**Vacuolar morphogenesis protein 6 (VAM6) in Saccharomyces cerevisiae [Q07468]**

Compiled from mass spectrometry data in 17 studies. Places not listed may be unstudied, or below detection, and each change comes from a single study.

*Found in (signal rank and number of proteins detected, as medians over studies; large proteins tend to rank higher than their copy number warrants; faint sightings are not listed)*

• cultured cells [#2000 of 3900 (7 studies, 1500 to 2700)]

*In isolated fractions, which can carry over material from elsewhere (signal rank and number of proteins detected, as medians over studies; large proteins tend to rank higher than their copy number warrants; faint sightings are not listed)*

• cultured cells, vacuoles [#260 of 1600 (4 studies, 120 to 470)]
• cultured cells, vacuolar membrane [#410 of 2600 (1 study)]
• cultured cells, chromatin [#1300 of 4600 (1 study)]

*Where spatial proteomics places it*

• vacuole [yeast cells]

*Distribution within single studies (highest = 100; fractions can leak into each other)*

• fractions of cultured cells: 100 kDa filter retentate 100
• fractions of cultured cells: 6,000 g pellet 100, 12,000 g pellet 60, 3,000 g pellet 41, 1,000 g pellet 40, down to cytosol 2

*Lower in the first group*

• nitrogen limitation (C/N 50) vs carbon limitation — Saccharomyces cerevisiae chemostat cultures at dilution rate 0.2 per hour — 1.3× (n=2)

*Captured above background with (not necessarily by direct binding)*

• ALFA-tagged Lcb1 lacking transmembrane helix 1 pull-down vs untagged control pull-down — anti-ALFA pull-downs from Saccharomyces cerevisiae cells — 7× (n=3)